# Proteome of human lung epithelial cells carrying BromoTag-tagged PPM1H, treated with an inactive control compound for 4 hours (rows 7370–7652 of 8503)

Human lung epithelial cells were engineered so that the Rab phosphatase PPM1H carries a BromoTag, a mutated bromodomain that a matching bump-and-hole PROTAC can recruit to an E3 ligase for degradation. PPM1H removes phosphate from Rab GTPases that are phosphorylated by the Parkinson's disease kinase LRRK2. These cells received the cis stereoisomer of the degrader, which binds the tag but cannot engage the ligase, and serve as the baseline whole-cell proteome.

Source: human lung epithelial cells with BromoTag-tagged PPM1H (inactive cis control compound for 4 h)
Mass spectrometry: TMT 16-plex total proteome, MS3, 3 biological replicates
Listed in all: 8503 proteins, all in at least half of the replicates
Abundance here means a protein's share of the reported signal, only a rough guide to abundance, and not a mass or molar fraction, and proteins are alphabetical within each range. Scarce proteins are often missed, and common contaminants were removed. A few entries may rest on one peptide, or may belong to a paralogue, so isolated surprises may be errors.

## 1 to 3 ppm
{"gene name": "AADAT", "protein": "Kynurenine/alpha-aminoadipate aminotransferase, mitochondrial"}
{"gene name": "ABHD13", "protein": "Protein ABHD13"}
{"gene name": "ABHD2", "protein": "Monoacylglycerol lipase ABHD2"}
{"gene name": "ACTN3", "protein": "Alpha-actinin-3"}
{"gene name": "ADCY10", "protein": "Adenylate cyclase type 10"}
{"gene name": "ADH1C", "protein": "Alcohol dehydrogenase 1C"}
{"gene name": "ADPRH", "protein": "ADP-ribosylhydrolase ARH1"}
{"gene name": "AIG1", "protein": "Androgen-induced gene 1 protein"}
{"gene name": "ALKBH7", "protein": "Alpha-ketoglutarate-dependent dioxygenase alkB homolog 7, mitochondrial"}
{"gene name": "ALMS1", "protein": "Centrosome-associated protein ALMS1"}
{"gene name": "ALS2CL", "protein": "ALS2 C-terminal-like protein"}
{"gene name": "AMD1", "protein": "S-adenosylmethionine decarboxylase proenzyme"}
{"gene name": "AMDHD2", "protein": "N-acetylglucosamine-6-phosphate deacetylase"}
{"gene name": "ANGEL1", "protein": "Protein angel homolog 1"}
{"gene name": "ANKRD13A", "protein": "Ankyrin repeat domain-containing protein 13A"}
{"gene name": "ANKRD16", "protein": "Ankyrin repeat domain-containing protein 16"}
{"gene name": "ANKRD46", "protein": "Ankyrin repeat domain-containing protein 46"}
{"gene name": "ANTXR1", "protein": "Anthrax toxin receptor 1"}
{"gene name": "APOE", "protein": "Apolipoprotein E"}
{"gene name": "ARHGAP39", "protein": "Rho GTPase-activating protein 39"}
{"gene name": "ARHGAP42", "protein": "Rho GTPase-activating protein 42"}
{"gene name": "ARHGEF3", "protein": "Rho guanine nucleotide exchange factor 3"}
{"gene name": "ARHGEF39", "protein": "Rho guanine nucleotide exchange factor 39"}
{"gene name": "ARHGEF5", "protein": "Rho guanine nucleotide exchange factor 5"}
{"gene name": "ARMCX5", "protein": "Armadillo repeat-containing X-linked protein 5"}
{"gene name": "ATP8B1", "protein": "Phospholipid-transporting ATPase IC"}
{"gene name": "ATPSCKMT", "protein": "ATP synthase subunit C lysine N-methyltransferase"}
{"gene name": "BAIAP2", "protein": "BAR/IMD domain-containing adapter protein 2"}
{"gene name": "BARD1", "protein": "BRCA1-associated RING domain protein 1"}
{"gene name": "BBS1", "protein": "BBSome complex member BBS1"}
{"gene name": "BCL7C", "protein": "B-cell CLL/lymphoma 7 protein family member C"}
{"gene name": "BDP1", "protein": "Transcription factor TFIIIB component B'' homolog"}
{"gene name": "BICD1", "protein": "Protein bicaudal D homolog 1"}
{"gene name": "BMAL1", "protein": "Basic helix-loop-helix ARNT-like protein 1"}
{"gene name": "BTD", "protein": "Biotinidase"}
{"gene name": "BTG1", "protein": "Protein BTG1"}
{"gene name": "C16orf87", "protein": "UPF0547 protein C16orf87"}
{"gene name": "C4BPA", "protein": "C4b-binding protein alpha chain"}
{"gene name": "C9orf40", "protein": "Uncharacterized protein C9orf40"}
{"gene name": "CBX6", "protein": "Chromobox protein homolog 6"}
{"gene name": "CCDC14", "protein": "Coiled-coil domain-containing protein 14"}
{"gene name": "CCDC71L", "protein": "Coiled-coil domain-containing protein 71L"}
{"gene name": "CCDC92", "protein": "Coiled-coil domain-containing protein 92"}
{"gene name": "CCNC", "protein": "Cyclin-C"}
{"gene name": "CCP110", "protein": "Centriolar coiled-coil protein of 110 kDa"}
{"gene name": "CD82", "protein": "CD82 antigen"}
{"gene name": "CDKN3", "protein": "Cyclin-dependent kinase inhibitor 3"}
{"gene name": "CDPF1", "protein": "Cysteine-rich DPF motif domain-containing protein 1"}
{"gene name": "CDS1", "protein": "Phosphatidate cytidylyltransferase 1"}
{"gene name": "CENPL", "protein": "Centromere protein L"}
{"gene name": "CENPP", "protein": "Centromere protein P"}
{"gene name": "CENPT", "protein": "Centromere protein T"}
{"gene name": "CEP63", "protein": "Centrosomal protein of 63 kDa"}
{"gene name": "CFAP97", "protein": "Cilia- and flagella-associated protein 97"}
{"gene name": "CHGB", "protein": "Secretogranin-1"}
{"gene name": "CHKB", "protein": "Choline/ethanolamine kinase"}
{"gene name": "CHN1", "protein": "N-chimaerin"}
{"gene name": "CLK4", "protein": "Dual specificity protein kinase CLK4"}
{"gene name": "CNKSR2", "protein": "Connector enhancer of kinase suppressor of ras 2"}
{"gene name": "CNTROB", "protein": "Centrobin"}
{"gene name": "CYTH2", "protein": "Cytohesin-2"}
{"gene name": "DCAF12", "protein": "DDB1- and CUL4-associated factor 12"}
{"gene name": "DCLK1", "protein": "Serine/threonine-protein kinase DCLK1"}
{"gene name": "DEF8", "protein": "Differentially expressed in FDCP 8 homolog"}
{"gene name": "DEPTOR", "protein": "DEP domain-containing mTOR-interacting protein"}
{"gene name": "DGCR6", "protein": "Protein DGCR6"}
{"gene name": "DHRS11", "protein": "Dehydrogenase/reductase SDR family member 11"}
{"gene name": "DNAJC14", "protein": "DnaJ homolog subfamily C member 14"}
{"gene name": "DNLZ", "protein": "DNL-type zinc finger protein"}
{"gene name": "DNMT3A", "protein": "DNA (cytosine-5)-methyltransferase 3A"}
{"gene name": "DVL3", "protein": "Segment polarity protein dishevelled homolog DVL-3"}
{"gene name": "EDEM2", "protein": "ER degradation-enhancing alpha-mannosidase-like protein 2"}
{"gene name": "EEF1AKMT1", "protein": "EEF1A lysine methyltransferase 1"}
{"gene name": "EIF2AK3", "protein": "Eukaryotic translation initiation factor 2-alpha kinase 3"}
{"gene name": "EIF4E3", "protein": "Eukaryotic translation initiation factor 4E type 3"}
{"gene name": "ELF2", "protein": "ETS-related transcription factor Elf-2"}
{"gene name": "ENGASE", "protein": "Cytosolic endo-beta-N-acetylglucosaminidase"}
{"gene name": "ENTPD2", "protein": "Ectonucleoside triphosphate diphosphohydrolase 2"}
{"gene name": "ERCC8", "protein": "DNA excision repair protein ERCC-8"}
{"gene name": "ERO1B", "protein": "ERO1-like protein beta"}
{"gene name": "EXO1", "protein": "Exonuclease 1"}
{"gene name": "F2RL1", "protein": "Proteinase-activated receptor 2"}
{"gene name": "FAM219B", "protein": "Protein FAM219B"}
{"gene name": "FAM89A", "protein": "Protein FAM89A"}
{"gene name": "FBXL8", "protein": "F-box/LRR-repeat protein 8"}
{"gene name": "FBXO33", "protein": "F-box only protein 33"}
{"gene name": "FCGRT", "protein": "IgG receptor FcRn large subunit p51"}
{"gene name": "FERRY3", "protein": "Ferry endosomal RAB5 effector complex subunit 3"}
{"gene name": "FILIP1", "protein": "Filamin-A-interacting protein 1"}
{"gene name": "FKBPL", "protein": "FK506-binding protein-like"}
{"gene name": "FLCN", "protein": "Folliculin"}
{"gene name": "FN3K", "protein": "Fructosamine-3-kinase"}
{"gene name": "FOXJ2", "protein": "Forkhead box protein J2"}
{"gene name": "GCH1", "protein": "GTP cyclohydrolase 1"}
{"gene name": "GPAM", "protein": "Glycerol-3-phosphate acyltransferase 1, mitochondrial"}
{"gene name": "GPRASP2", "protein": "G-protein coupled receptor-associated sorting protein 2"}
{"gene name": "GRAMD4", "protein": "GRAM domain-containing protein 4"}
{"gene name": "GTF2IRD1", "protein": "General transcription factor II-I repeat domain-containing protein 1"}
{"gene name": "HELZ2", "protein": "3'-5' exoribonuclease HELZ2"}
{"gene name": "HEXD", "protein": "Hexosaminidase D"}
{"gene name": "HPD", "protein": "4-hydroxyphenylpyruvate dioxygenase"}
{"gene name": "HPS1", "protein": "BLOC-3 complex member HPS1"}
{"gene name": "HYAL2", "protein": "Hyaluronidase-2"}
{"gene name": "ING2", "protein": "Inhibitor of growth protein 2"}
{"gene name": "INO80B", "protein": "INO80 complex subunit B"}
{"gene name": "INTS15", "protein": "Integrator complex subunit 15"}
{"gene name": "IQCJ-SCHIP1", "protein": "IQCJ-SCHIP1 readthrough transcript protein"}
{"gene name": "JMJD4", "protein": "2-oxoglutarate and iron-dependent oxygenase JMJD4"}
{"gene name": "JOSD2", "protein": "Josephin-2"}
{"gene name": "KANK1", "protein": "KN motif and ankyrin repeat domain-containing protein 1"}
{"gene name": "KBTBD6", "protein": "Kelch repeat and BTB domain-containing protein 6"}
{"gene name": "KDELR1", "protein": "ER lumen protein-retaining receptor 1"}
{"gene name": "KIAA0930", "protein": "Uncharacterized protein KIAA0930"}
{"gene name": "KLHL26", "protein": "Kelch-like protein 26"}
{"gene name": "KMT5A", "protein": "N-lysine methyltransferase KMT5A"}
{"gene name": "KNCN", "protein": "Kinocilin"}
{"gene name": "L3MBTL3", "protein": "Lethal(3)malignant brain tumor-like protein 3"}
{"gene name": "LDB1", "protein": "LIM domain-binding protein 1"}
{"gene name": "LIN52", "protein": "Protein lin-52 homolog"}
{"gene name": "LRRC8C", "protein": "Volume-regulated anion channel subunit LRRC8C"}
{"gene name": "LZTR1", "protein": "Leucine-zipper-like transcriptional regulator 1"}
{"gene name": "MAGI1", "protein": "Membrane-associated guanylate kinase, WW and PDZ domain-containing protein 1"}
{"gene name": "MAML1", "protein": "Mastermind-like protein 1"}
{"gene name": "MANEAL", "protein": "Glycoprotein endo-alpha-1,2-mannosidase-like protein"}
{"gene name": "MAP2K5", "protein": "Dual specificity mitogen-activated protein kinase kinase 5"}
{"gene name": "MAPK7", "protein": "Mitogen-activated protein kinase 7"}
{"gene name": "MCM10", "protein": "Protein MCM10 homolog"}
{"gene name": "MED10", "protein": "Mediator of RNA polymerase II transcription subunit 10"}
{"gene name": "METAP1D", "protein": "Methionine aminopeptidase 1D, mitochondrial"}
{"gene name": "MGAT5", "protein": "Alpha-1,6-mannosylglycoprotein 6-beta-N-acetylglucosaminyltransferase A"}
{"gene name": "MIGA1", "protein": "Mitoguardin 1"}
{"gene name": "MKNK1", "protein": "MAP kinase-interacting serine/threonine-protein kinase 1"}
{"gene name": "MMACHC", "protein": "Cyanocobalamin reductase / alkylcobalamin dealkylase"}
{"gene name": "MNT", "protein": "Max-binding protein MNT"}
{"gene name": "MPV17L2", "protein": "Mpv17-like protein 2"}
{"gene name": "MSANTD2", "protein": "Myb/SANT-like DNA-binding domain-containing protein 2"}
{"gene name": "MSL1", "protein": "Male-specific lethal 1 homolog"}
{"gene name": "MTFR2", "protein": "Mitochondrial fission regulator 2"}
{"gene name": "MYL9", "protein": "Myosin regulatory light polypeptide 9"}
{"gene name": "MYO1A", "protein": "Unconventional myosin-Ia"}
{"gene name": "NAA40", "protein": "N-alpha-acetyltransferase 40"}
{"gene name": "NACA2", "protein": "Nascent polypeptide-associated complex subunit alpha-2"}
{"gene name": "NAT9", "protein": "Alpha/beta-tubulin-N-acetyltransferase 9"}
{"gene name": "NCALD", "protein": "Neurocalcin-delta"}
{"gene name": "NDFIP1", "protein": "NEDD4 family-interacting protein 1"}
{"gene name": "NDUFA1", "protein": "NADH dehydrogenase [ubiquinone] 1 alpha subcomplex subunit 1"}
{"gene name": "NDUFAF6", "protein": "NADH dehydrogenase (ubiquinone) complex I, assembly factor 6"}
{"gene name": "NEK3", "protein": "Serine/threonine-protein kinase Nek3"}
{"gene name": "NEK6", "protein": "Serine/threonine-protein kinase Nek6"}
{"gene name": "NEMP2", "protein": "Nuclear envelope integral membrane protein 2"}
{"gene name": "NFATC2IP", "protein": "NFATC2-interacting protein"}
{"gene name": "NFE2L2", "protein": "Nuclear factor erythroid 2-related factor 2"}
{"gene name": "NKTR", "protein": "NK-tumor recognition protein"}
{"gene name": "NOTCH1", "protein": "Neurogenic locus notch homolog protein 1"}
{"gene name": "NTRK3", "protein": "NT-3 growth factor receptor"}
{"gene name": "OIP5", "protein": "Protein Mis18-beta"}
{"gene name": "OSBPL5", "protein": "Oxysterol-binding protein-related protein 5"}
{"gene name": "PALD1", "protein": "Paladin"}
{"gene name": "PDE5A", "protein": "cGMP-specific 3',5'-cyclic phosphodiesterase"}
{"gene name": "PDK2", "protein": "[Pyruvate dehydrogenase (acetyl-transferring)] kinase isozyme 2, mitochondrial"}
{"gene name": "PDSS1", "protein": "All trans-polyprenyl-diphosphate synthase PDSS1"}
{"gene name": "PEMT", "protein": "Phosphatidylethanolamine N-methyltransferase"}
{"gene name": "PER1", "protein": "Period circadian protein homolog 1"}
{"gene name": "PER2", "protein": "Period circadian protein homolog 2"}
{"gene name": "PIGQ", "protein": "Phosphatidylinositol N-acetylglucosaminyltransferase subunit Q"}
{"gene name": "PIMREG", "protein": "Protein PIMREG"}
{"gene name": "PITPNC1", "protein": "Cytoplasmic phosphatidylinositol transfer protein 1"}
{"gene name": "PITX1", "protein": "Pituitary homeobox 1"}
{"gene name": "PLCD1", "protein": "1-phosphatidylinositol 4,5-bisphosphate phosphodiesterase delta-1"}
{"gene name": "PLEKHB2", "protein": "Pleckstrin homology domain-containing family B member 2"}
{"gene name": "PLEKHF2", "protein": "Pleckstrin homology domain-containing family F member 2"}
{"gene name": "PLEKHG7", "protein": "Pleckstrin homology domain-containing family G member 7"}
{"gene name": "PLXNA2", "protein": "Plexin-A2"}
{"gene name": "PMS2P11", "protein": "Putative postmeiotic segregation increased 2-like protein 11"}
{"gene name": "POC5", "protein": "Centrosomal protein POC5"}
{"gene name": "POLD4", "protein": "DNA polymerase delta subunit 4"}
{"gene name": "POM121C", "protein": "Nuclear envelope pore membrane protein POM 121C"}
{"gene name": "PPM1L", "protein": "Protein phosphatase 1L"}
{"gene name": "PPP1R13B", "protein": "Apoptosis-stimulating of p53 protein 1"}
{"gene name": "PRADC1", "protein": "Protease-associated domain-containing protein 1"}
{"gene name": "PRDM10", "protein": "PR domain zinc finger protein 10"}
{"gene name": "PRELID1", "protein": "PRELI domain-containing protein 1, mitochondrial"}
{"gene name": "PRKAR2B", "protein": "cAMP-dependent protein kinase type II-beta regulatory subunit"}
{"gene name": "PRKCQ", "protein": "Protein kinase C theta type"}
{"gene name": "PRPH", "protein": "Peripherin"}
{"gene name": "PTGER4", "protein": "Prostaglandin E2 receptor EP4 subtype"}
{"gene name": "PTPN14", "protein": "Tyrosine-protein phosphatase non-receptor type 14"}
{"gene name": "R3HDM2", "protein": "R3H domain-containing protein 2"}
{"gene name": "R3HDM4", "protein": "R3H domain-containing protein 4"}
{"gene name": "RAB3B", "protein": "Ras-related protein Rab-3B"}
{"gene name": "RAP2A", "protein": "Ras-related protein Rap-2a"}
{"gene name": "RELL1", "protein": "RELT-like protein 1"}
{"gene name": "RIGI", "protein": "Antiviral innate immune response receptor RIG-I"}
{"gene name": "RIN3", "protein": "Ras and Rab interactor 3"}
{"gene name": "RNF216", "protein": "E3 ubiquitin-protein ligase RNF216"}
{"gene name": "RTEL1", "protein": "Regulator of telomere elongation helicase 1"}
{"gene name": "RTTN", "protein": "Rotatin"}
{"gene name": "SDCCAG8", "protein": "Serologically defined colon cancer antigen 8"}
{"gene name": "SDHAF2", "protein": "Succinate dehydrogenase assembly factor 2, mitochondrial"}
{"gene name": "SECISBP2", "protein": "Selenocysteine insertion sequence-binding protein 2"}
{"gene name": "SH3BP5", "protein": "SH3 domain-binding protein 5"}
{"gene name": "SHBG", "protein": "Sex hormone-binding globulin"}
{"gene name": "SLC18B1", "protein": "MFS-type transporter SLC18B1"}
{"gene name": "SLC22A23", "protein": "Solute carrier family 22 member 23"}
{"gene name": "SLC25A23", "protein": "Mitochondrial adenyl nucleotide antiporter SLC25A23"}
{"gene name": "SLC35A5", "protein": "UDP-sugar transporter protein SLC35A5"}
{"gene name": "SLC37A4", "protein": "Glucose-6-phosphate exchanger SLC37A4"}
{"gene name": "SLC46A3", "protein": "Lysosomal proton-coupled steroid conjugate and bile acid symporter SLC46A3"}
{"gene name": "SLC66A3", "protein": "Solute carrier family 66 member 3"}
{"gene name": "SMAD1", "protein": "Mothers against decapentaplegic homolog 1"}
{"gene name": "SMIM7", "protein": "Small integral membrane protein 7"}
{"gene name": "SMURF1", "protein": "E3 ubiquitin-protein ligase SMURF1"}
{"gene name": "SMURF2", "protein": "E3 ubiquitin-protein ligase SMURF2"}
{"gene name": "SNAPC3", "protein": "snRNA-activating protein complex subunit 3"}
{"gene name": "SNCG", "protein": "Gamma-synuclein"}
{"gene name": "SNRNP27", "protein": "U4/U6.U5 small nuclear ribonucleoprotein 27 kDa protein"}
{"gene name": "SNRNP35", "protein": "U11/U12 small nuclear ribonucleoprotein 35 kDa protein"}
{"gene name": "SNRPN", "protein": "Small nuclear ribonucleoprotein-associated protein N"}
{"gene name": "SNX16", "protein": "Sorting nexin-16"}
{"gene name": "SOCS6", "protein": "Suppressor of cytokine signaling 6"}
{"gene name": "SP4", "protein": "Transcription factor Sp4"}
{"gene name": "SPPL3", "protein": "Signal peptide peptidase-like 3"}
{"gene name": "SPRING1", "protein": "SREBP regulating gene protein"}
{"gene name": "SPTB", "protein": "Spectrin beta chain, erythrocytic"}
{"gene name": "SSBP2", "protein": "Single-stranded DNA-binding protein 2"}
{"gene name": "SSH1", "protein": "Protein phosphatase Slingshot homolog 1"}
{"gene name": "SSH2", "protein": "Protein phosphatase Slingshot homolog 2"}
{"gene name": "STARD3", "protein": "StAR-related lipid transfer protein 3"}
{"gene name": "STX1A", "protein": "Syntaxin-1A"}
{"gene name": "SUMF1", "protein": "Formylglycine-generating enzyme"}
{"gene name": "SUV39H1", "protein": "Histone-lysine N-methyltransferase SUV39H1"}
{"gene name": "SUV39H2", "protein": "Histone-lysine N-methyltransferase SUV39H2"}
{"gene name": "SYP", "protein": "Synaptophysin"}
{"gene name": "TAF1", "protein": "Transcription initiation factor TFIID subunit 1"}
{"gene name": "TAGLN", "protein": "Transgelin"}
{"gene name": "TAS2R40", "protein": "Taste receptor type 2 member 40"}
{"gene name": "TBC1D31", "protein": "TBC1 domain family member 31"}
{"gene name": "TCHP", "protein": "Trichoplein keratin filament-binding protein"}
{"gene name": "TFAP2C", "protein": "Transcription factor AP-2 gamma"}
{"gene name": "THAP1", "protein": "THAP domain-containing protein 1"}
{"gene name": "THBS4", "protein": "Thrombospondin-4"}
{"gene name": "TIMM22", "protein": "Mitochondrial import inner membrane translocase subunit Tim22"}
{"gene name": "TM2D3", "protein": "TM2 domain-containing protein 3"}
{"gene name": "TMCO4", "protein": "Transmembrane and coiled-coil domain-containing protein 4"}
{"gene name": "TMEM132A", "protein": "Transmembrane protein 132A"}
{"gene name": "TMEM134", "protein": "Transmembrane protein 134"}
{"gene name": "TMEM143", "protein": "Transmembrane protein 143"}
{"gene name": "TMEM185B", "protein": "Transmembrane protein 185B"}
{"gene name": "TMEM186", "protein": "Transmembrane protein 186"}
{"gene name": "TMEM248", "protein": "Transmembrane protein 248"}
{"gene name": "TOB1", "protein": "Protein Tob1"}
{"gene name": "TRAPPC14", "protein": "Trafficking protein particle complex subunit 14"}
{"gene name": "TRIQK", "protein": "Triple QxxK/R motif-containing protein"}
{"gene name": "TRNAU1AP", "protein": "tRNA selenocysteine 1-associated protein 1"}
{"gene name": "TRPM7", "protein": "Transient receptor potential cation channel subfamily M member 7"}
{"gene name": "TSC22D1", "protein": "TSC22 domain family protein 1"}
{"gene name": "TTBK1", "protein": "Tau-tubulin kinase 1"}
{"gene name": "TTC14", "protein": "Tetratricopeptide repeat protein 14"}
{"gene name": "TTC3", "protein": "E3 ubiquitin-protein ligase TTC3"}
{"gene name": "UBE2Q2", "protein": "Ubiquitin-conjugating enzyme E2 Q2"}
{"gene name": "UBXN2A", "protein": "UBX domain-containing protein 2A"}
{"gene name": "USP30", "protein": "Ubiquitin carboxyl-terminal hydrolase 30"}
{"gene name": "USP42", "protein": "Ubiquitin carboxyl-terminal hydrolase 42"}
{"gene name": "VAMP4", "protein": "Vesicle-associated membrane protein 4"}
{"gene name": "VCF1", "protein": "Protein VCF1"}
{"gene name": "VCPKMT", "protein": "Protein N-lysine methyltransferase METTL21D"}
{"gene name": "VSNL1", "protein": "Visinin-like protein 1"}
{"gene name": "WASF1", "protein": "Actin-binding protein WASF1"}
{"gene name": "WDR24", "protein": "GATOR2 complex protein WDR24"}
{"gene name": "WLS", "protein": "Protein wntless homolog"}
{"gene name": "XDH", "protein": "Xanthine dehydrogenase/oxidase"}
{"gene name": "XPA", "protein": "DNA repair protein complementing XP-A cells"}
{"gene name": "YIPF2", "protein": "Protein YIPF2"}
{"gene name": "YOD1", "protein": "Ubiquitin thioesterase OTU1"}
{"gene name": "ZCCHC10", "protein": "Zinc finger CCHC domain-containing protein 10"}
{"gene name": "ZFAND3", "protein": "AN1-type zinc finger protein 3"}
{"gene name": "ZKSCAN4", "protein": "Zinc finger protein with KRAB and SCAN domains 4"}
{"gene name": "ZMAT3", "protein": "Zinc finger matrin-type protein 3"}
{"gene name": "ZNF106", "protein": "Zinc finger protein 106"}
{"gene name": "ZNF319", "protein": "Zinc finger protein 319"}
{"gene name": "ZNF414", "protein": "Zinc finger protein 414"}
{"gene name": "ZNF703", "protein": "Zinc finger protein 703"}
{"gene name": "ZNF865", "protein": "Zinc finger protein 865"}